# Mus musculus Mediator of RNA polymerase II transcription subunit 10 (Med10) [Q9CXU0]

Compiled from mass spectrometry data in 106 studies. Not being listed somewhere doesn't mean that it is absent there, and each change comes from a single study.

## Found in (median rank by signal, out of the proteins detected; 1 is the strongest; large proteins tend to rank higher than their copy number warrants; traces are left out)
mast cells | #1800 of 6600 (1 study)
morula | #1500 of 3300 (1 study)
spermatogonia | #2700 of 5900 (2 studies, 1900 to 3500)
Th2 cells | #3000 of 7200 (1 study)
colon epithelium (Mus musculus with Citrobacter rodentium) | #3000 of 6300 (1 study)
microglia | #3100 of 6300 (3 studies, 2500 to 6600)
hematopoietic progenitor cells | #3100 of 6600 (1 study)
spermatocytes | #3200 of 7000 (1 study)
femur | #3100 of 6200 (1 study)
B16-F10 cells | #3400 of 7400 (1 study)
NIH-3T3 cells | #3200 of 6200 (2 studies, 2500 to 3900)
astrocytes | #3400 of 6800 (2 studies, 2600 to 4200)
hepatoma cells | #3800 of 8600 (1 study)
embryo head | #3600 of 7400 (1 study)
Hepa 1-6 cells | #3300 of 6100 (2 studies, 1800 to 4700)
intestinal crypts | #2700 of 4100 (1 study)
colon epithelial cells | #3500 of 6800 (1 study)
forearm bone | #3400 of 6400 (1 study)
mIMCD3 cells | #3200 of 5400 (1 study)
pelvis | #3500 of 6100 (1 study)
pancreatic cancer cells | #3800 of 7100 (1 study)
embryonic stem cells | #3400 of 5500 (16 studies, middle half 2900 to 3700)
retinal progenitor cells | #3200 of 4700 (1 study)
embryonic cerebral cortex | #3600 of 6200 (2 studies, 3100 to 4200)
round spermatids | #3900 of 7000 (1 study)
CD4+ T cells | #3600 of 5900 (2 studies, 3300 to 3800)
ovary | #4200 of 7900 (1 study)
cortical neurons | #4200 of 7700 (2 studies, 3900 to 4600)
glomerulus | #4200 of 7400 (2 studies, 2600 to 5700)
BV-2 cells | #3800 of 6200 (3 studies, 3400 to 5200)
primary myoblasts | #3800 of 6000 (1 study)
pluripotent stem cells | #4100 of 7000 (1 study)
Th17 cells | #3800 of 6000 (1 study)
cytotoxic T cells | #4100 of 6800 (3 studies, 4100 to 4200)
cerebral cortex | #4000 of 6300 (1 study)
T cells | #4200 of 6800 (2 studies, 4100 to 4400)
CD8+ T cells | #4200 of 6700 (5 studies, 3500 to 4800)
embryonic fibroblasts | #4300 of 6900 (7 studies, 2800 to 6000)
ML-1 cells | #4300 of 7000 (1 study)
spleen | #4800 of 8200 (6 studies, 3600 to 6000)
hepatocytes | #4300 of 6600 (3 studies, 1800 to 5000)
liver | #4300 of 6600 (5 studies, 2000 to 6000)
blood progenitor cells | #4900 of 8300 (1 study)
large intestine | #4600 of 7300 (1 study)
fibroblasts | #4900 of 7900 (1 study)
intestine | #4900 of 7800 (2 studies, 4500 to 5300)
bone marrow-derived macrophages | #4700 of 7100 (2 studies, 4200 to 5300)
posterior presomitic mesoderm | #5000 of 7800 (1 study)
spinal cord stem cell cultures | #5000 of 7700 (1 study)
somites | #5100 of 7800 (1 study)
testis | #5100 of 7800 (2 studies, 4500 to 5800)
anterior presomitic mesoderm | #5300 of 7800 (1 study)
hippocampal neurons | #5300 of 8000 (1 study)
B cells | #5200 of 7500 (1 study)
glomeruli | #6700 of 9700 (1 study)

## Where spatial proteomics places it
nucleus, non-chromatin | E14TG2a cells

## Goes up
wild-type C. rodentium-attached cells (6 dpi) vs uninfected [EpCAM+ colonic epithelial cells sorted from distal colon of C57BL/6 mice]: 1.4× (n=3)
CRM12 C. rodentium-attached cells (6 dpi) vs uninfected [EpCAM+ colonic epithelial cells sorted from distal colon of C57BL/6 mice]: 1.4× (n=3)
48 h vs 0 h [mouse embryonic stem cell-derived gastruloids]: quantified only in 48 h (n=3)
72 h vs 0 h [mouse embryonic stem cell-derived gastruloids]: quantified only in 72 h (n=3)
wild-type Citrobacter rodentium infection vs uninfected [intestinal epithelial cells isolated from the colon of mice]: 1.4× (n=2)
ethanol vs untreated, in wild-type cells [mouse kidney medullary (KM) cells]: quantified only in WT EtOH (n=3)
CCl4 vs olive oil control [liver of male C57BL/6 mice]: 1.3× (n=3)

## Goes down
4 weeks vs 1 week of age [brain of C57BL/6J mice]: quantified only in 1 week (n=9)
Slc33a1 knockout with empty vector vs Slc33a1 cDNA add-back [Slc33a1 knockout KPK mouse lung cancer cells]: 1.4× (n=3)
late 1-cell embryo vs MII oocyte [mouse oocytes and preimplantation embryos]: quantified only in MII oocyte (n=3)
E17 vs E15.5 [polysome fraction from neocortex of CD-1 mice]: 3.2× (n=3)

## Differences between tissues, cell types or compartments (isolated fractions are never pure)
nucleus vs whole cell input [mouse neural stem cells]: 1.9× higher (n=4)
nucleus vs cytosol [mouse neural stem cells]: 1.9× higher (n=4)